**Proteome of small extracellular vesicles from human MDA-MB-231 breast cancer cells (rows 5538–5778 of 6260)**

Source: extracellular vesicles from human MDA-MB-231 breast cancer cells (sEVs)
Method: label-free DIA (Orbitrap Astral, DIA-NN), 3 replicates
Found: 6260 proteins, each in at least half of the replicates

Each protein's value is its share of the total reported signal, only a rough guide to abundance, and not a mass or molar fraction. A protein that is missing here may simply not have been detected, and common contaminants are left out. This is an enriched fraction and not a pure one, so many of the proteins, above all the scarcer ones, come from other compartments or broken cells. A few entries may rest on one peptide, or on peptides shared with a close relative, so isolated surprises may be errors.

| rank | gene | protein name | amount (ppm) | known location |
| --- | --- | --- | --- | --- |
| 5538 | RALGPS2 | Ras-specific guanine nucleotide-releasing factor RalGPS2 | 4.7 | cytoplasm and cell membrane |
| 5539 | DLD | Dihydrolipoyl dehydrogenase, mitochondrial | 4.7 | mitochondrion and nucleus |
| 5540 | RCE1 | CAAX prenyl protease 2 | 4.7 | endoplasmic reticulum |
| 5541 | PDGFD | Platelet-derived growth factor D | 4.7 | secreted |
| 5542 | ASPHD1 | Aspartate beta-hydroxylase domain-containing protein 1 | 4.7 | membrane |
| 5543 | MTRR | Methionine synthase reductase | 4.7 | cytoplasm |
| 5544 | TRPT1 | tRNA 2'-phosphotransferase 1 | 4.6 |  |
| 5545 | SLC22A4 | Solute carrier family 22 member 4 | 4.6 | apical cell membrane and basal cell membrane |
| 5546 | EMC7 | Endoplasmic reticulum membrane protein complex subunit 7 | 4.6 | endoplasmic reticulum |
| 5547 | EMC3 | ER membrane protein complex subunit 3 | 4.6 | endoplasmic reticulum |
| 5548 | TMX4 | Thioredoxin-related transmembrane protein 4 | 4.6 | nucleus and endoplasmic reticulum |
| 5549 | CLCC1 | Chloride channel CLIC-like protein 1 | 4.6 | endoplasmic reticulum |
| 5550 | FNBP1L | Formin-binding protein 1-like | 4.6 | cytoplasm and cytoskeleton |
| 5551 | MAIP1 | m-AAA protease-interacting protein 1, mitochondrial | 4.6 | mitochondrion |
| 5552 | ALDH1A3 | Retinaldehyde dehydrogenase 3 | 4.6 | cytoplasm |
| 5553 | MLST8 | Target of rapamycin complex subunit LST8 | 4.6 | lysosome and cytoplasm |
| 5554 | CHORDC1 | Cysteine and histidine-rich domain-containing protein 1 | 4.6 |  |
| 5555 | UNG | Uracil-DNA glycosylase | 4.6 | mitochondrion and nucleus |
| 5556 | ALG9 | Alpha-1,2-mannosyltransferase ALG9 | 4.6 | endoplasmic reticulum |
| 5557 | PAH | Phenylalanine-4-hydroxylase | 4.6 |  |
| 5558 | MBD3 | Methyl-CpG-binding domain protein 3 | 4.6 | nucleus and chromosome |
| 5559 | LZIC | Protein LZIC | 4.6 |  |
| 5560 | MECR | Enoyl-[acyl-carrier-protein] reductase, mitochondrial | 4.6 | mitochondrion and cytoplasm |
| 5561 | YIF1B | Protein YIF1B | 4.6 | endoplasmic reticulum and Golgi |
| 5562 | BRAP | BRCA1-associated protein | 4.6 | cytoplasm |
| 5563 | HEXD | Hexosaminidase D | 4.6 | cytoplasm and nucleus |
| 5564 | POGLUT1 | Protein O-glucosyltransferase 1 | 4.6 | endoplasmic reticulum |
| 5565 | NUDT1 | Oxidized purine nucleoside triphosphate hydrolase | 4.6 | cytoplasm and cytosol |
| 5566 | PIGS | GPI-anchor transamidase component PIGS | 4.6 | endoplasmic reticulum |
| 5567 | MRGBP | MRG/MORF4L-binding protein | 4.6 | nucleus |
| 5568 | GPR155 | Lysosomal cholesterol signaling protein | 4.5 | lysosome |
| 5569 | CYSRT1 | Cysteine-rich tail protein 1 | 4.5 | cornified envelope |
| 5570 | MFAP2 | Microfibrillar-associated protein 2 | 4.5 | secreted and extracellular space |
| 5571 | SNX19 | Sorting nexin-19 | 4.5 | early endosome membrane and cytoplasmic vesicle membrane |
| 5572 | EDEM3 | ER degradation-enhancing alpha-mannosidase-like protein 3 | 4.5 | endoplasmic reticulum |
| 5573 | SMG7 | Nonsense-mediated mRNA decay factor SMG7 | 4.5 | cytoplasm and nucleus |
| 5574 | POF1B | Protein POF1B | 4.5 | cell junction and tight junction |
| 5575 | NDC1 | Nucleoporin NDC1 | 4.5 | nucleus and nuclear pore complex |
| 5576 | TPRKB | EKC/KEOPS complex subunit TPRKB | 4.5 | cytoplasm and cytosol |
| 5577 | LPIN1 | Phosphatidate phosphatase LPIN1 | 4.5 | cytoplasm and cytosol |
| 5578 | SNX24 | Sorting nexin-24 | 4.5 | cytoplasmic vesicle membrane |
| 5579 | CAMLG | Guided entry of tail-anchored proteins factor CAMLG | 4.5 | endoplasmic reticulum |
| 5580 | DNAJC16 | DnaJ homolog subfamily C member 16 | 4.5 | endoplasmic reticulum |
| 5581 | MRPL33 | Large ribosomal subunit protein bL33m | 4.5 | mitochondrion |
| 5582 | GSKIP | GSK3B-interacting protein | 4.5 | cytoplasm and nucleus |
| 5583 | TRABD | TraB domain-containing protein | 4.5 |  |
| 5584 | DHRS4 | Dehydrogenase/reductase SDR family member 4 | 4.5 | peroxisome and nucleus |
| 5585 | MAP3K5 | Mitogen-activated protein kinase kinase kinase 5 | 4.5 | cytoplasm and endoplasmic reticulum |
| 5586 | GALNT11 | Polypeptide N-acetylgalactosaminyltransferase 11 | 4.5 | Golgi |
| 5587 | SEC61G | Protein transport protein Sec61 subunit gamma | 4.5 | endoplasmic reticulum |
| 5588 | ARHGAP39 | Rho GTPase-activating protein 39 | 4.5 | nucleus |
| 5589 | RFT1 | Man(5)GlcNAc(2)-PP-dolichol translocation protein RFT1 | 4.5 | endoplasmic reticulum |
| 5590 | NSUN5 | 28S rRNA (cytosine-C(5))-methyltransferase | 4.4 | nucleus and nucleolus |
| 5591 | REEP4 | Receptor expression-enhancing protein 4 | 4.4 | endoplasmic reticulum |
| 5592 | SUN2 | SUN domain-containing protein 2 | 4.4 | nucleus and endosome membrane |
| 5593 | APIP | Methylthioribulose-1-phosphate dehydratase | 4.4 | cytoplasm |
| 5594 | UBTD2 | Ubiquitin domain-containing protein 2 | 4.4 | cytoplasm |
| 5595 | ARHGEF39 | Rho guanine nucleotide exchange factor 39 | 4.4 | cell membrane |
| 5596 | LSM1 | U6 snRNA-associated Sm-like protein LSm1 | 4.4 | cytoplasm and p-body |
| 5597 | TAPT1 | Transmembrane anterior posterior transformation protein 1 homolog | 4.4 | cytoplasm and cytoskeleton |
| 5598 | CDH2 | Cadherin-2 | 4.4 | cell membrane and sarcolemma |
| 5599 | FAM111A | Serine protease FAM111A | 4.4 | nucleus and chromosome |
| 5600 | LIMCH1 | LIM and calponin homology domains-containing protein 1 | 4.4 | cytoplasm and cytoskeleton |
| 5601 | SF3B5 | Splicing factor 3B subunit 5 | 4.4 | nucleus |
| 5602 | ARFGEF3 | Brefeldin A-inhibited guanine nucleotide-exchange protein 3 | 4.4 | cytoplasm and cytoplasmic vesicle |
| 5603 | DCTN6 | Dynactin subunit 6 | 4.4 | cytoplasm and cytoskeleton |
| 5604 | CYP2S1 | Cytochrome P450 2S1 | 4.4 | endoplasmic reticulum and microsome membrane |
| 5605 | KDM1B | Lysine-specific histone demethylase 2 | 4.4 | nucleus and chromosome |
| 5606 | ANKS3 | Ankyrin repeat and SAM domain-containing protein 3 | 4.4 | cell projection and cilium |
| 5607 | ARHGAP22 | Rho GTPase-activating protein 22 | 4.4 | cytoplasm and nucleus |
| 5608 | AKAP8L | A-kinase anchor protein 8-like | 4.4 | nucleus and pml body |
| 5609 | HAUS1 | HAUS augmin-like complex subunit 1 | 4.4 | cytoplasm and cytoskeleton |
| 5610 | MRM1 | rRNA methyltransferase 1, mitochondrial | 4.4 | mitochondrion |
| 5611 | MIA2 | Melanoma inhibitory activity protein 2 | 4.4 | endoplasmic reticulum |
| 5612 | TMF1 | TATA element modulatory factor | 4.4 | cytoplasm and nucleus |
| 5613 | PLK3 | Serine/threonine-protein kinase PLK3 | 4.4 | cytoplasm and nucleus |
| 5614 | PIK3CD | Phosphatidylinositol 4,5-bisphosphate 3-kinase catalytic subunit delta isoform | 4.4 | cytoplasm |
| 5615 | ADIPOR1 | Adiponectin receptor protein 1 | 4.4 | cell membrane |
| 5616 | NEMP1 | Nuclear envelope integral membrane protein 1 | 4.4 | nucleus |
| 5617 | MAP7D1 | MAP7 domain-containing protein 1 | 4.4 | cytoplasm and cytoskeleton |
| 5618 | DOCK10 | Dedicator of cytokinesis protein 10 | 4.3 | nucleus and cytoplasm |
| 5619 | FRMD5 | FERM domain-containing protein 5 | 4.3 | membrane and cell junction |
| 5620 | ELOVL1 | Very long chain fatty acid elongase 1 | 4.3 | endoplasmic reticulum |
| 5621 | STRIP1 | Striatin-interacting protein 1 | 4.3 | cytoplasm |
| 5622 | H6PD | GDH/6PGL endoplasmic bifunctional protein | 4.3 | endoplasmic reticulum |
| 5623 | BPHL | Serine hydrolase BPHL | 4.3 | mitochondrion |
| 5624 | C6orf120 | UPF0669 protein C6orf120 | 4.3 | secreted |
| 5625 | DENND3 | DENN domain-containing protein 3 | 4.3 | cytoplasm |
| 5626 | ZDHHC14 | Palmitoyltransferase ZDHHC14 | 4.3 | endoplasmic reticulum and Golgi |
| 5627 | ABHD5 | 1-acylglycerol-3-phosphate O-acyltransferase ABHD5 | 4.3 | cytoplasm and lipid droplet |
| 5628 | MANF | Mesencephalic astrocyte-derived neurotrophic factor | 4.3 | secreted and endoplasmic reticulum |
| 5629 | GSTM4 | Glutathione S-transferase Mu 4 | 4.3 | cytoplasm |
| 5630 | MRPL17 | Large ribosomal subunit protein bL17m | 4.3 | mitochondrion |
| 5631 | CDYL | Chromodomain Y-like protein | 4.3 | nucleus and chromosome |
| 5632 | MGME1 | Mitochondrial genome maintenance exonuclease 1 | 4.3 | mitochondrion |
| 5633 | NUDT9 | ADP-ribose pyrophosphatase, mitochondrial | 4.3 | mitochondrion |
| 5634 | C1orf21 | Uncharacterized protein C1orf21 | 4.3 |  |
| 5635 | B4GALT3 | Beta-1,4-galactosyltransferase 3 | 4.3 | Golgi |
| 5636 | PTGER4 | Prostaglandin E2 receptor EP4 subtype | 4.3 | cell membrane |
| 5637 | EPB41L4B | Band 4.1-like protein 4B | 4.3 | cytoplasm and cell junction |
| 5638 | STARD7 | StAR-related lipid transfer protein 7, mitochondrial | 4.3 | mitochondrion |
| 5639 | ATG2B | Autophagy-related protein 2 homolog B | 4.3 | preautophagosomal structure membrane and lipid droplet |
| 5640 | C8orf33 | UPF0488 protein C8orf33 | 4.3 |  |
| 5641 | GJB3 | Gap junction beta-3 protein | 4.2 | cell membrane and cell junction |
| 5642 | CCDC88A | Girdin | 4.2 | cell membrane and cytoplasm |
| 5643 | NCOR1 | Nuclear receptor corepressor 1 | 4.2 | nucleus |
| 5644 | PFKFB3 | 6-phosphofructo-2-kinase/fructose-2,6-bisphosphatase 3 | 4.2 |  |
| 5645 | WDR54 | WD repeat-containing protein 54 | 4.2 | vesicle and cytoplasm |
| 5646 | NKAP | NF-kappa-B-activating protein | 4.2 | nucleus |
| 5647 | PTGS2 | Prostaglandin G/H synthase 2 | 4.2 | microsome membrane and endoplasmic reticulum |
| 5648 | DBT | Lipoamide acyltransferase component of branched-chain alpha-keto acid dehydrogenase complex, mitochondrial | 4.2 | mitochondrion |
| 5649 | COIL | Coilin | 4.2 | nucleus and cajal body |
| 5650 | UBAC1 | Ubiquitin-associated domain-containing protein 1 | 4.2 | cytoplasm |
| 5651 | GPCPD1 | Glycerophosphocholine phosphodiesterase GPCPD1 | 4.2 | cytoplasm and cytosol |
| 5652 | LSM4 | U6 snRNA-associated Sm-like protein LSm4 | 4.2 | nucleus |
| 5653 | MICU1 | Calcium uptake protein 1, mitochondrial | 4.2 | mitochondrion |
| 5654 | PPIL3 | Peptidyl-prolyl cis-trans isomerase-like 3 | 4.2 |  |
| 5655 | CCNA2 | Cyclin-A2 | 4.2 | nucleus and cytoplasm |
| 5656 | PDSS1 | All trans-polyprenyl-diphosphate synthase PDSS1 | 4.2 | mitochondrion |
| 5657 | MROH2B | Maestro heat-like repeat-containing protein family member 2B | 4.2 | cytoplasm and cytoplasmic vesicle |
| 5658 | GET1 | Guided entry of tail-anchored proteins factor 1 | 4.2 | endoplasmic reticulum |
| 5659 | FAM174A | Membrane protein FAM174A | 4.2 | membrane |
| 5660 | TBC1D1 | TBC1 domain family member 1 | 4.2 | nucleus |
| 5661 | VKORC1 | Vitamin K epoxide reductase complex subunit 1 | 4.2 | endoplasmic reticulum |
| 5662 | NIPSNAP3A | Protein NipSnap homolog 3A | 4.2 | cytoplasm and cytosol |
| 5663 | MSRB2 | Methionine-R-sulfoxide reductase B2, mitochondrial | 4.2 | mitochondrion |
| 5664 | SLC38A5 | Sodium-coupled neutral amino acid transporter 5 | 4.1 | cell membrane |
| 5665 | SCP2 | Sterol carrier protein 2 | 4.1 | peroxisome and cytoplasm |
| 5666 | SLC35E2B | Solute carrier family 35 member E2B | 4.1 | membrane |
| 5667 | SGTB | Small glutamine-rich tetratricopeptide repeat-containing protein beta | 4.1 |  |
| 5668 | MFAP1 | Microfibrillar-associated protein 1 | 4.1 | nucleus |
| 5669 | EPN3 | Epsin-3 | 4.1 | cytoplasm and perinuclear region |
| 5670 | COQ10B | Coenzyme Q-binding protein COQ10 homolog B, mitochondrial | 4.1 | mitochondrion |
| 5671 | ATP7B | Copper-transporting ATPase 2 | 4.1 | Golgi and late endosome |
| 5672 | RAB3IP | Rab-3A-interacting protein | 4.1 | cytoplasm and nucleus |
| 5673 | ACSF2 | Medium-chain acyl-CoA ligase ACSF2, mitochondrial | 4.1 | mitochondrion |
| 5674 | MAP4K3 | Mitogen-activated protein kinase kinase kinase kinase 3 | 4.1 |  |
| 5675 | PAXIP1 | PAX-interacting protein 1 | 4.1 | nucleus and chromosome |
| 5676 | NDUFAF5 | Arginine-hydroxylase NDUFAF5, mitochondrial | 4.1 | mitochondrion |
| 5677 | MRAS | Ras-related protein M-Ras | 4.1 | cell membrane |
| 5678 | SCAMP5 | Secretory carrier-associated membrane protein 5 | 4.1 | cell membrane and Golgi |
| 5679 | AZGP1 | Zinc-alpha-2-glycoprotein | 4.1 | secreted |
| 5680 | MCCC2 | Methylcrotonoyl-CoA carboxylase beta chain, mitochondrial | 4 | mitochondrion |
| 5681 | CDA | Cytidine deaminase | 4 |  |
| 5682 | MRPS11 | Small ribosomal subunit protein uS11m | 4 | mitochondrion |
| 5683 | SLC35A3 | UDP-N-acetylglucosamine transporter | 4 | Golgi |
| 5684 | PAM16 | Mitochondrial import inner membrane translocase subunit TIM16 | 4 | mitochondrion |
| 5685 | SCAP | Sterol regulatory element-binding protein cleavage-activating protein | 4 | endoplasmic reticulum and Golgi |
| 5686 | KCMF1 | E3 ubiquitin-protein ligase KCMF1 | 4 | cytoplasm and late endosome |
| 5687 | CSGALNACT2 | Chondroitin sulfate N-acetylgalactosaminyltransferase 2 | 4 | Golgi |
| 5688 | LSM14B | Protein LSM14 homolog B | 4 | cytoplasm and cytoplasmic ribonucleoprotein granule |
| 5689 | WDR25 | WD repeat-containing protein 25 | 4 |  |
| 5690 | ADGRL1 | Adhesion G protein-coupled receptor L1 | 4 | cell membrane and cell projection |
| 5691 | ZEB1 | Zinc finger E-box-binding homeobox 1 | 4 | nucleus |
| 5692 | DHRS7B | Dehydrogenase/reductase SDR family member 7B | 4 | endoplasmic reticulum |
| 5693 | OXR1 | Oxidation resistance protein 1 | 4 | mitochondrion |
| 5694 | MAOA | Amine oxidase [flavin-containing] A | 4 | mitochondrion |
| 5695 | ATF6 | Cyclic AMP-dependent transcription factor ATF-6 alpha | 4 | endoplasmic reticulum and Golgi |
| 5696 | TRMT11 | tRNA (guanine(10)-N(2))-methyltransferase TRMT11 | 4 | cytoplasm |
| 5697 | NDUFS7 | NADH dehydrogenase [ubiquinone] iron-sulfur protein 7, mitochondrial | 4 | mitochondrion |
| 5698 | HAX1 | HCLS1-associated protein X-1 | 4 | mitochondrion and endoplasmic reticulum |
| 5699 | UGT8 | 2-hydroxyacylsphingosine 1-beta-galactosyltransferase | 4 | membrane and endoplasmic reticulum |
| 5700 | MICU2 | Calcium uptake protein 2, mitochondrial | 4 | mitochondrion |
| 5701 | RAD17 | Cell cycle checkpoint protein RAD17 | 4 | nucleus and chromosome |
| 5702 | PPIG | Peptidyl-prolyl cis-trans isomerase G | 4 | nucleus |
| 5703 | PTRH1 | Peptidyl-tRNA hydrolase | 4 |  |
| 5704 | RNF128 | E3 ubiquitin-protein ligase RNF128 | 3.9 | cytoplasm and endomembrane system |
| 5705 | ACYP2 | Acylphosphatase-2 | 3.9 |  |
| 5706 | MRPS14 | Small ribosomal subunit protein uS14m | 3.9 | mitochondrion |
| 5707 | CTTNBP2NL | CTTNBP2 N-terminal-like protein | 3.9 | cell projection and lamellipodium |
| 5708 | MIA3 | Transport and Golgi organization protein 1 homolog | 3.9 | endoplasmic reticulum |
| 5709 | PRMT7 | Protein arginine N-methyltransferase 7 | 3.9 | cytoplasm and cytosol |
| 5710 | PBRM1 | Protein polybromo-1 | 3.9 | nucleus |
| 5711 | IL27RA | Interleukin-27 receptor subunit alpha | 3.9 | membrane |
| 5712 | AMIGO1 | Amphoterin-induced protein 1 | 3.9 | cell membrane and perikaryon |
| 5713 | ALG3 | Dol-P-Man:Man(5)GlcNAc(2)-PP-Dol alpha-1,3-mannosyltransferase | 3.9 | endoplasmic reticulum |
| 5714 | PUDP | Pseudouridine-5'-phosphatase | 3.9 |  |
| 5715 | TMEM175 | Endosomal/lysosomal proton channel TMEM175 | 3.9 | endosome membrane and lysosome |
| 5716 | CHST7 | Carbohydrate sulfotransferase 7 | 3.9 | Golgi |
| 5717 | PLEKHA2 | Pleckstrin homology domain-containing family A member 2 | 3.9 | cytoplasm and cell membrane |
| 5718 | SEL1L | Protein sel-1 homolog 1 | 3.9 | endoplasmic reticulum |
| 5719 | HPS5 | BLOC-2 complex member HPS5 | 3.9 | cytoplasm and cytosol |
| 5720 | CPQ | Carboxypeptidase Q | 3.9 | endoplasmic reticulum and Golgi |
| 5721 | ATL1 | Atlastin-1 | 3.8 | endoplasmic reticulum and Golgi |
| 5722 | PRICKLE3 | Prickle planar cell polarity protein 3 | 3.8 | cytoplasm and cell membrane |
| 5723 | ZNRF3 | E3 ubiquitin-protein ligase ZNRF3 | 3.8 | cell membrane |
| 5724 | DHX37 | Probable ATP-dependent RNA helicase DHX37 | 3.8 | nucleus and nucleolus |
| 5725 | KIF22 | Kinesin-like protein KIF22 | 3.8 | nucleus and cytoplasm |
| 5726 | XYLB | Xylulose kinase | 3.8 |  |
| 5727 | HMBS | Porphobilinogen deaminase | 3.8 | cytoplasm and cytosol |
| 5728 | TM4SF1 | Transmembrane 4 L6 family member 1 | 3.8 | membrane |
| 5729 | SLC39A11 | Zinc transporter ZIP11 | 3.8 | cell membrane and nucleus |
| 5730 | RRN3 | RNA polymerase I-specific transcription initiation factor RRN3 | 3.8 | nucleus and nucleolus |
| 5731 | AKT1 | RAC-alpha serine/threonine-protein kinase | 3.8 | cytoplasm and nucleus |
| 5732 | PNPLA2 | Patatin-like phospholipase domain-containing protein 2 | 3.8 | lipid droplet and cell membrane |
| 5733 | EDRF1 | Erythroid differentiation-related factor 1 | 3.8 | nucleus |
| 5734 | ABRACL | Costars family protein ABRACL | 3.8 |  |
| 5735 | MRPL47 | Large ribosomal subunit protein uL29m | 3.8 | mitochondrion |
| 5736 | YIPF2 | Protein YIPF2 | 3.8 | Golgi and late endosome membrane |
| 5737 | CDC42EP4 | Cdc42 effector protein 4 | 3.8 | endomembrane system and cytoplasm |
| 5738 | ACTR8 | Actin-related protein 8 | 3.7 | nucleus and chromosome |
| 5739 | GXYLT1 | Glucoside xylosyltransferase 1 | 3.7 | membrane |
| 5740 | KDELR1 | ER lumen protein-retaining receptor 1 | 3.7 | Golgi and cytoplasmic vesicle |
| 5741 | AMPD3 | AMP deaminase 3 | 3.7 |  |
| 5742 | TACC3 | Transforming acidic coiled-coil-containing protein 3 | 3.7 | cytoplasm and cytoskeleton |
| 5743 | EVPL | Envoplakin | 3.7 | cell junction and desmosome |
| 5744 | RCCD1 | RCC1 domain-containing protein 1 | 3.7 | chromosome |
| 5745 | ESPL1 | Separin | 3.7 | cytoplasm and nucleus |
| 5746 | MYO1D | Unconventional myosin-Id | 3.7 | cytoplasm and perikaryon |
| 5747 | PRELID1 | PRELI domain-containing protein 1, mitochondrial | 3.7 | mitochondrion |
| 5748 | PPP1R37 | Protein phosphatase 1 regulatory subunit 37 | 3.7 |  |
| 5749 | ARHGAP26 | Rho GTPase-activating protein 26 | 3.7 | endosome membrane and cytoplasm |
| 5750 | TMEM39A | Transmembrane protein 39A | 3.7 | endoplasmic reticulum |
| 5751 | DPY19L1 | Protein C-mannosyl-transferase DPY19L1 | 3.7 | endoplasmic reticulum |
| 5752 | KRTCAP2 | Dolichyl-diphosphooligosaccharide--protein glycosyltransferase subunit KCP2 | 3.7 | endoplasmic reticulum |
| 5753 | CWC15 | Spliceosome-associated protein CWC15 homolog | 3.7 | nucleus |
| 5754 | B3GALNT1 | UDP-GalNAc:beta-1,3-N-acetylgalactosaminyltransferase 1 | 3.7 | Golgi |
| 5755 | RBM3 | RNA-binding protein 3 | 3.7 | nucleus and cytoplasm |
| 5756 | TSEN15 | tRNA-splicing endonuclease subunit Sen15 | 3.7 | nucleus and nucleolus |
| 5757 | LZTR1 | Leucine-zipper-like transcriptional regulator 1 | 3.7 | endomembrane system and recycling endosome |
| 5758 | SYNJ2BP | Synaptojanin-2-binding protein | 3.6 | mitochondrion |
| 5759 | DNAJC11 | DnaJ homolog subfamily C member 11 | 3.6 | mitochondrion |
| 5760 | C2 | Complement C2 | 3.6 | secreted and cell surface |
| 5761 | GLYCTK | Glycerate kinase | 3.6 | cytoplasm and mitochondrion |
| 5762 | ANKMY2 | Ankyrin repeat and MYND domain-containing protein 2 | 3.6 | cell projection and cilium |
| 5763 | SPATA20 | Spermatogenesis-associated protein 20 | 3.6 | secreted |
| 5764 | DRAM2 | DNA damage-regulated autophagy modulator protein 2 | 3.6 | lysosome and photoreceptor inner segment |
| 5765 | CNPY2 | Protein canopy homolog 2 | 3.6 | endoplasmic reticulum |
| 5766 | TMEM154 | Transmembrane protein 154 | 3.6 | membrane |
| 5767 | PYCR1 | Pyrroline-5-carboxylate reductase 1, mitochondrial | 3.6 | mitochondrion |
| 5768 | JMY | Junction-mediating and -regulatory protein | 3.6 | nucleus and cytoplasmic vesicle |
| 5769 | PIGW | Glucosaminyl-phosphatidylinositol-acyltransferase PIGW | 3.6 | endoplasmic reticulum |
| 5770 | MT-ND1 | NADH-ubiquinone oxidoreductase chain 1 | 3.6 | mitochondrion |
| 5771 | IGFBP4 | Insulin-like growth factor-binding protein 4 | 3.6 | secreted |
| 5772 | FBXO11 | F-box only protein 11 | 3.6 | nucleus and chromosome |
| 5773 | ZC3H7A | Zinc finger CCCH domain-containing protein 7A | 3.6 | nucleus |
| 5774 | MTHFR | Methylenetetrahydrofolate reductase (NADPH) | 3.6 |  |
| 5775 | FKBP9 | Peptidyl-prolyl cis-trans isomerase FKBP9 | 3.6 | endoplasmic reticulum |
| 5776 | TAMM41 | Phosphatidate cytidylyltransferase, mitochondrial | 3.6 | mitochondrion |
| 5777 | MRPL15 | Large ribosomal subunit protein uL15m | 3.6 | mitochondrion |
| 5778 | WDR76 | WD repeat-containing protein 76 | 3.6 |  |